wds, Protein will die slowly in Drosophila melanogaster

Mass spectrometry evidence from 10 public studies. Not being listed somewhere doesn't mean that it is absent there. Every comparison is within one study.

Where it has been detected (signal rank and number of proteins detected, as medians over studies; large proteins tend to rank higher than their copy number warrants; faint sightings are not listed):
  embryo [no. 940 of 1600 (1 study)]
  S2R+ cells [no. 1900 of 4200 (1 study)]
  head [no. 2300 of 5800 (2 studies, 2200 to 2500)]
  prepupa [no. 3300 of 6900 (1 study)]

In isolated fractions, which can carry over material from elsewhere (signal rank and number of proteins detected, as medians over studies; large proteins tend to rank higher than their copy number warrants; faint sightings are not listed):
  embryo, nuclear matrix [no. 150 of 1300 (1 study)]
  embryo, nucleus [no. 320 of 3600 (1 study)]
  L2-4 cells, chromatin [no. 550 of 3400 (1 study)]
  L2-4 cells, soluble nuclear extract [no. 1100 of 3800 (1 study)]

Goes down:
  salm knockdown vs wild type — indirect flight muscles of adult Drosophila melanogaster — 1.5x (n=2)

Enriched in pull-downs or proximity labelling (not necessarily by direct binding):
  hangover-FLAG anti-FLAG IP vs untagged control anti-FLAG IP — nuclear extracts of Drosophila S2 cells — 370x (n=3)
  hangover-GFP anti-GFP IP vs untagged control anti-GFP IP — nuclear extracts of Drosophila S2 cells — quantified only in hangover-GFP IP (n=3)